# PBDE 99

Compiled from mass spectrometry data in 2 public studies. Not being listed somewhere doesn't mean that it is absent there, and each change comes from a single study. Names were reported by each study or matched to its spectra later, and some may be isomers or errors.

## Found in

- visceral adipose tissue (Homo sapiens)	1 study
- subcutaneous adipose tissue (Homo sapiens)	1 study
- blood serum (Homo sapiens)	1 study